## Eukaryotic initiation factor 4A-II (EIF4A2) in Homo sapiens [Q14240] (entries 1 to 283 of 1134)

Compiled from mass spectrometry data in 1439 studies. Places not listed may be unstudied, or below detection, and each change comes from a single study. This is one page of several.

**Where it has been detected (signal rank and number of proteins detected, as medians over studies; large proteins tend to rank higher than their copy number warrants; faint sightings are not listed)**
BT-474 cells — rank 100 of 5800 (4 studies, 40 to 1400)
NCI-H838 cells — rank 81 of 3100 (1 study)
gastric tumor tissue — rank 71 of 1500 (1 study)
C-33 A cells — rank 70 of 1400 (1 study)
patient-derived glioblastoma cells — rank 120 of 4100 (1 study)
gastric tumor tissue immune cells — rank 79 of 1600 (1 study)
fibroblasts (Homo sapiens with Murine respirovirus) — rank 180 of 7300 (1 study)
thrombus — rank 99 of 2300 (1 study)
Purkinje cells — rank 140 of 3400 (1 study)
head and neck squamous cell carcinoma tumor — rank 230 of 9200 (1 study)
pancreas — rank 150 of 3600 (6 studies, 28 to 830)
HFFF-TERT fibroblasts (Homo sapiens with human cytomegalovirus) — rank 190 of 5800 (1 study)
HPNE cells — rank 130 of 2600 (2 studies, 97 to 160)
Mast97 cells — rank 230 of 8700 (1 study)
BJ fibroblasts — rank 130 of 2500 (1 study)
SiHa cells — rank 96 of 1400 (1 study)
MAST109 cells — rank 240 of 8700 (1 study)
Capan-2 cells — rank 190 of 4900 (1 study)
iPSC-derived cortical neurons — rank 210 of 5500 (2 studies, 69 to 340)
fibroblasts (Homo sapiens with Human betaherpesvirus 5) — rank 240 of 6900 (1 study)
brain organoids (Homo sapiens with Oropouche virus) — rank 210 of 5200 (1 study)
gastric tumor stroma — rank 110 of 1500 (1 study)
cerebellar white matter — rank 86 of 890 (1 study)
gingival fibroblasts (Homo sapiens with Human alphaherpesvirus 1) — rank 210 of 5200 (1 study)
CD3+ T cells — rank 160 of 3100 (1 study)
NT2 cells — rank 240 of 6100 (2 studies, 36 to 440)
lens — rank 92 of 880 (2 studies, 76 to 110)
medial ganglionic eminence — rank 90 of 760 (1 study)
hCMEC/D3 cells — rank 250 of 5500 (2 studies, 100 to 390)
KCNR cells — rank 320 of 8700 (1 study)
dorsal subventricular zone — rank 100 of 770 (1 study)
spinal cord — rank 100 of 820 (1 study)
lateral ganglionic eminence — rank 100 of 770 (1 study)
skeletal muscle organoids — rank 110 of 920 (1 study)
subplate — rank 110 of 830 (1 study)
liver microtissues — rank 140 of 1300 (1 study)
fibroblasts (Homo sapiens with human cytomegalovirus) — rank 310 of 6600 (1 study)
striatum — rank 110 of 840 (1 study)
nasal mucosa — rank 240 of 4000 (1 study)
JJN-3 cells — rank 360 of 8400 (1 study)
dentate gyrus — rank 280 of 4900 (1 study)
air-liquid interface bronchial epithelial cultures (Homo sapiens with Rhinovirus C) — rank 180 of 1900 (1 study)
HFFF-TERT fibroblasts (Homo sapiens with Vaccinia virus) — rank 340 of 6900 (2 studies, 330 to 360)
trigeminal ganglion — rank 200 of 2300 (1 study)
small airway — rank 220 of 2600 (1 study)
HFFF-TERT fibroblasts — rank 360 of 6900 (2 studies, 330 to 390)
BT-549 cells — rank 330 of 5900 (4 studies, 160 to 2100)
mammary xenograft tumor (Homo sapiens with Mus musculus) — rank 400 of 8100 (1 study)
COR-L24 cells — rank 410 of 8500 (1 study)
articular chondrocytes — rank 380 of 7200 (1 study)
brain capillary — rank 91 of 390 (1 study)
endometrium — rank 290 of 4000 (1 study)
pleura — rank 360 of 5500 (1 study)
small intestine epithelium — rank 140 of 890 (1 study)
iPSC-derived neurons — rank 400 of 6800 (6 studies, 120 to 970)
LP-1 cells — rank 440 of 8100 (1 study)
induced neurons — rank 380 of 5900 (5 studies, 34 to 1100)
HaCaT cells (Homo sapiens with Human alphaherpesvirus 1) — rank 380 of 5800 (1 study)
brain parenchyma — rank 120 of 570 (1 study)
cerebral arteries — rank 100 of 430 (1 study)
premotor cortex — rank 310 of 3700 (1 study)
K029A cells — rank 420 of 6600 (1 study)
myocardium — rank 270 of 2800 (1 study)
renal proximal tubular epithelial cells — rank 450 of 7500 (1 study)
VCaP cells — rank 410 of 6300 (2 studies, 190 to 630)
renal proximal tubular epithelial cells (Homo sapiens with BK polyomavirus) — rank 450 of 7500 (1 study)
THP-1 macrophages (Homo sapiens with Vaccinia virus) — rank 450 of 7200 (1 study)
Huh1 cells — rank 410 of 5900 (2 studies, 210 to 610)
medulloblastoma tumor — rank 490 of 8300 (1 study)
adipose tissue mast cells — rank 300 of 3000 (1 study)
HFFF-TERT fibroblasts (Homo sapiens with Human betaherpesvirus 5) — rank 460 of 7000 (2 studies, 360 to 560)
sensorimotor cortex — rank 310 of 3200 (1 study)
urothelial cells — rank 480 of 7500 (1 study)
middle temporal gyrus — rank 320 of 3200 (1 study)
skin mast cells — rank 310 of 2900 (1 study)
CaOV3 cells — rank 410 of 5000 (1 study)
urothelial cells (Homo sapiens with BK polyomavirus) — rank 500 of 7500 (1 study)
NCI-H929 cells — rank 540 of 8500 (1 study)
OECM-1 cells — rank 480 of 6700 (1 study)
MCF7-TR cells — rank 340 of 3100 (1 study)
cerebral cortex — rank 420 of 4600 (6 studies, 95 to 910)
brown adipocytes — rank 350 of 3100 (1 study)
intermediate monocytes — rank 400 of 4100 (1 study)
chronic lymphocytic leukemia cells — rank 400 of 3800 (3 studies, 200 to 460)
temporal cortex — rank 460 of 4800 (2 studies, 400 to 510)
occipital cortex — rank 410 of 3800 (1 study)
HEK293A cells — rank 450 of 4400 (1 study)
kidney tubulointerstitium — rank 560 of 6800 (1 study)
parietal cortex — rank 420 of 3700 (1 study)
lentoid bodies — rank 640 of 8700 (1 study)
Hs 578T cells — rank 520 of 5600 (2 studies, 120 to 930)
decidua — rank 300 of 1900 (1 study)
colon goblet cells — rank 580 of 6800 (1 study)
temporal lobe — rank 440 of 3800 (1 study)
brain — rank 490 of 4700 (5 studies, 370 to 1600)
NIH:OVCAR-3 cells — rank 510 of 4900 (1 study)
frontal cortex — rank 430 of 3500 (6 studies, 390 to 1200)
KM12L4a cells — rank 550 of 5600 (1 study)
type 2 skeletal muscle fibers — rank 320 of 1900 (1 study)
glomerulus — rank 320 of 1800 (5 studies, 290 to 910)
olfactory bulb — rank 410 of 3000 (2 studies, 240 to 580)
medulloblastoma — rank 660 of 7700 (2 studies, 480 to 840)
ovarian tumor — rank 640 of 7300 (3 studies, 610 to 990)
circulating osteoprogenitor cells — rank 400 of 2900 (1 study)
kidney organoids — rank 470 of 3800 (2 studies, 450 to 490)
CD4+CCR6+ T cells — rank 540 of 5000 (1 study)
femoral artery — rank 460 of 3600 (1 study)
KM12C cells — rank 630 of 6800 (1 study)
cartilage — rank 190 of 620 (1 study)
neuroblastoma cells — rank 400 of 2700 (2 studies, 220 to 580)
Merkel cell carcinoma xenograft tumor (Homo sapiens with Mus musculus) — rank 800 of 11000 (1 study)
iPSC-derived dopaminergic neurons — rank 730 of 8800 (1 study)
cardiac endothelial cells — rank 710 of 8400 (1 study)
pheochromocytoma cells — rank 470 of 3600 (1 study)
prefrontal cortex — rank 320 of 1600 (3 studies, 300 to 1200)
HK-2 cells — rank 530 of 4600 (2 studies, 530 to 540)
LPS141 cells — rank 640 of 6600 (1 study)
memory T cells — rank 590 of 5500 (1 study)
white matter — rank 360 of 2000 (6 studies, 230 to 550)
OVCAR-3 cells — rank 690 of 7300 (3 studies, 75 to 2000)
KURAMOCHI cells — rank 570 of 5100 (1 study)
OPM-2 cells — rank 720 of 8100 (1 study)
pancreatic cancer cell lines — rank 480 of 3500 (1 study)
anus — rank 410 of 2600 (1 study)
left atrium — rank 590 of 5300 (1 study)
cerebellum — rank 500 of 3700 (5 studies, 350 to 620)
HCT-15 cells — rank 600 of 5400 (1 study)
SEM cells — rank 740 of 8100 (1 study)
LS180 cells — rank 860 of 11000 (1 study)
type 1 skeletal muscle fibers — rank 360 of 1900 (1 study)
brainstem — rank 530 of 4000 (1 study)
dental pulp — rank 250 of 870 (1 study)
organotypic epidermis — rank 680 of 6700 (1 study)
ovary — rank 500 of 3600 (2 studies, 440 to 570)
iPSC-derived midbrain dopaminergic neurons — rank 700 of 6800 (2 studies, 550 to 850)
neural progenitor cells — rank 580 of 4700 (4 studies, 51 to 1900)
2-cell embryo — rank 670 of 6100 (1 study)
conventional CD4+ T cells — rank 470 of 3000 (1 study)
pelvis bone marrow — rank 640 of 5500 (1 study)
NT2-D1 cells — rank 600 of 4800 (1 study)
visceral adipose tissue — rank 420 of 2400 (2 studies, 380 to 460)
medulla oblongata — rank 470 of 2900 (1 study)
naive T cells — rank 640 of 5400 (1 study)
IMR-32 cells — rank 490 of 3200 (1 study)
intestinal organoid monolayers (Homo sapiens with microbial community) — rank 700 of 6300 (1 study)
duodenum — rank 300 of 1200 (1 study)
ES-2 cells — rank 620 of 4800 (1 study)
OVSAHO cells — rank 630 of 5000 (1 study)
amygdala — rank 370 of 1700 (1 study)
mitral valve — rank 390 of 1900 (2 studies, 340 to 430)
vertebra bone marrow — rank 660 of 5400 (1 study)
left ventricle myocardium — rank 470 of 2700 (2 studies, 440 to 500)
colorectal adenoma — rank 650 of 5200 (2 studies, 110 to 1200)
bile duct — rank 470 of 2800 (2 studies, 460 to 490)
SW1463 cells — rank 840 of 8600 (1 study)
intestinal epithelial cell monolayers — rank 670 of 5500 (1 study)
seminal vesicle — rank 390 of 1800 (1 study)
thyroid gland — rank 570 of 4000 (3 studies, 330 to 1300)
T47D cells — rank 600 of 4300 (8 studies, middle half 310 to 740)
exocrine pancreas parenchyma — rank 450 of 2500 (1 study)
astrocytes — rank 580 of 4000 (3 studies, 540 to 1600)
SKOV3-IP1 cells — rank 730 of 6300 (1 study)
BT-20 cells — rank 710 of 6000 (2 studies, 600 to 820)
anterior lens capsule — rank 680 of 5500 (1 study)
stem cell-derived cardiomyocyte aggregates — rank 580 of 4000 (1 study)
thyroid — rank 410 of 1900 (3 studies, 370 to 690)
melanoma — rank 800 of 7300 (3 studies, 150 to 1500)
skeletal muscle — rank 430 of 2100 (17 studies, middle half 360 to 530)
teratoma — rank 550 of 3400 (1 study)
intrahepatic cholangiocarcinoma cell lines — rank 490 of 2700 (1 study)
prostate — rank 480 of 2500 (4 studies, 220 to 1200)
glomeruli — rank 590 of 3800 (2 studies, 310 to 860)
substantia nigra — rank 540 of 3200 (4 studies, 120 to 1500)
iris — rank 500 of 2800 (1 study)
peripheral blood mononuclear cells — rank 740 of 5900 (5 studies, 160 to 1700)
LX-2 cells — rank 820 of 7300 (2 studies, 280 to 1400)
uterosacral ligament — rank 280 of 870 (1 study)
infrarenal aorta — rank 460 of 2300 (1 study)
MEG-01 cells — rank 820 of 7300 (2 studies, 340 to 1300)
cortical organoids — rank 670 of 4900 (4 studies, 310 to 1400)
DU145 cells — rank 760 of 6200 (2 studies, 330 to 1200)
SaOS-2 cells — rank 710 of 5400 (2 studies, 560 to 860)
tumor interstitial fluid — rank 460 of 2200 (1 study)
reticulocytes — rank 330 of 1200 (1 study)
iPSC-derived podocytes — rank 570 of 3400 (1 study)
cerebral organoids — rank 720 of 5400 (9 studies, middle half 570 to 830)
UPMM3 cells — rank 560 of 3200 (1 study)
Calu-3 cells (Homo sapiens with Severe acute respiratory syndrome coronavirus 2) — rank 850 of 7400 (4 studies, 510 to 1300)
regulatory T cells — rank 550 of 3100 (1 study)
lung adenocarcinoma cells — rank 740 of 5600 (3 studies, 150 to 1900)
HEL cells — rank 740 of 5500 (1 study)
brain microvascular endothelial cells — rank 700 of 4900 (5 studies, 110 to 1100)
MFM223 and MDA-MB-231 cells — rank 830 of 6900 (1 study)
pluripotent stem cell-derived neurons — rank 640 of 4100 (1 study)
TT cells — rank 900 of 8100 (1 study)
bone marrow mesenchymal progenitor cells — rank 590 of 3500 (1 study)
germinal vesicle oocytes — rank 790 of 6000 (1 study)
ARPE-19 cells — rank 820 of 6600 (2 studies, 510 to 1100)
jejunal mucosa — rank 820 of 6400 (1 study)
NCI-H1568 cells — rank 860 of 7200 (1 study)
retina — rank 660 of 4100 (2 studies, 600 to 720)
exocrine pancreas — rank 790 of 5800 (2 studies, 630 to 940)
cortical plate — rank 520 of 2600 (1 study)
paraganglioma — rank 610 of 3500 (1 study)
cytotrophoblast progenitor cells — rank 560 of 2900 (1 study)
urinary bladder — rank 580 of 3100 (2 studies, 380 to 770)
cardiac microtissue — rank 600 of 3300 (1 study)
WaGa cells (Homo sapiens with Merkel cell polyomavirus) — rank 670 of 4200 (1 study)
entorhinal cortex — rank 730 of 4800 (1 study)
osteoblasts — rank 880 of 7100 (1 study)
peripheral blood leukocytes — rank 670 of 4100 (1 study)
HT-1080 cells — rank 750 of 5000 (5 studies, 440 to 2000)
pancreatic tumor — rank 750 of 5100 (4 studies, 380 to 1000)
HEL92.1.7 cells — rank 810 of 5800 (1 study)
IGROV1 cells — rank 760 of 5200 (1 study)
AML blasts — rank 800 of 5800 (2 studies, 560 to 1100)
skeletal muscle myotubes — rank 620 of 3400 (2 studies, 270 to 970)
skeletal muscle fibers — rank 490 of 2200 (7 studies, 270 to 710)
LUHMES cells — rank 730 of 4700 (2 studies, 550 to 910)
SK-MEL-147 cells — rank 950 of 8000 (1 study)
right atrial appendage — rank 670 of 3900 (1 study)
differentiated neurons — rank 610 of 3200 (1 study)
midbrain organoids — rank 710 of 4400 (2 studies, 300 to 1100)
blood outgrowth endothelial cells — rank 980 of 8300 (1 study)
pancreatic tumor epithelium — rank 610 of 3200 (1 study)
pancreatic islets — rank 740 of 4700 (3 studies, 230 to 740)
honeycomb cyst airway — rank 650 of 3500 (1 study)
menstrual blood-derived mesenchymal stem cells — rank 390 of 1300 (1 study)
iPSC-derived cardiomyocyte differentiation culture — rank 720 of 4400 (1 study)
Caco-2 cells — rank 730 of 4500 (7 studies, 100 to 3000)
osteosarcoma cells — rank 920 of 7100 (1 study)
iPSC-derived retinal pigment epithelium — rank 950 of 7600 (1 study)
HCC1937 cells — rank 700 of 4100 (1 study)
MNT-1 cells — rank 840 of 5800 (2 studies, 820 to 850)
RD cells — rank 970 of 7700 (2 studies, 91 to 1800)
cardiac fibroblasts — rank 620 of 3200 (2 studies, 500 to 750)
dorsolateral prefrontal cortex — rank 590 of 2800 (1 study)
patient-derived tumoroids — rank 900 of 6600 (1 study)
epithelium overlying fibroblastic foci — rank 560 of 2500 (1 study)
HPAF-II cells — rank 690 of 3800 (2 studies, 140 to 1200)
HUVEC — rank 870 of 6000 (7 studies, 66 to 1700)
glioblastoma tumor — rank 630 of 3100 (1 study)
liver endothelial cells — rank 1000 of 8400 (1 study)
PNT1A cells — rank 820 of 5300 (1 study)
adipose-derived stem cells — rank 630 of 3100 (1 study)
Huh-7 Lunet cells — rank 590 of 2700 (1 study)
HMC3 cells — rank 1000 of 8100 (2 studies, 490 to 1600)
LGG275 astrocytoma cells — rank 830 of 5300 (1 study)
iPSC-derived myoblasts — rank 860 of 5700 (1 study)
KG-1a cells — rank 890 of 6000 (1 study)
THP-1 macrophages — rank 790 of 4800 (9 studies, middle half 750 to 1200)
SKM-1 cells — rank 890 of 6000 (1 study)
HMy2.C1R cells — rank 1000 of 7700 (1 study)
DLD-1 cells — rank 750 of 4200 (8 studies, middle half 320 to 880)
interventricular septum — rank 850 of 5400 (1 study)
olfactory mucosa — rank 660 of 3300 (1 study)
hippocampus — rank 740 of 4100 (4 studies, 350 to 1200)
lymph node — rank 520 of 2000 (1 study)
lung endothelial cells — rank 1100 of 8500 (1 study)
breast tumor — rank 710 of 3700 (8 studies, middle half 650 to 840)
epidermis of skin equivalent — rank 710 of 3700 (1 study)
3D intestinal model — rank 380 of 1100 (1 study)
KM12SM cells — rank 960 of 6700 (1 study)
naive B cells — rank 670 of 3300 (2 studies, 580 to 760)
Huh7 cells (Homo sapiens with SARS coronavirus) — rank 940 of 6500 (1 study)
Jurkat cells — rank 880 of 5600 (19 studies, middle half 700 to 1300)
bone marrow stromal stem cells — rank 720 of 3700 (1 study)
upper respiratory tract swabs (Homo sapiens with Severe acute respiratory syndrome coronavirus 2) — rank 410 of 1200 (1 study)
placenta barrier model — rank 990 of 7000 (1 study)
rectal cancer — rank 750 of 4000 (1 study)
KM12 cells — rank 880 of 5500 (2 studies, 580 to 1200)
adrenal gland — rank 940 of 6300 (3 studies, 360 to 1600)
Calu-3 cells — rank 1000 of 7400 (2 studies, 490 to 1600)
lymphoma cell lines — rank 1100 of 9100 (1 study)
muscle-tendon tissue — rank 660 of 3000 (1 study)
ME-1 cells — rank 910 of 5800 (1 study)
ReN-derived astrocytes — rank 580 of 2300 (1 study)
brain endothelial cells — rank 1100 of 8500 (1 study)
KYSE-270 cells — rank 1100 of 8300 (1 study)
kidney endothelial cells — rank 1100 of 8500 (1 study)
retinal pigment epithelium — rank 1000 of 7100 (1 study)
soleus muscle — rank 820 of 4700 (2 studies, 690 to 960)
MM.1S cells — rank 910 of 5600 (8 studies, middle half 750 to 1200)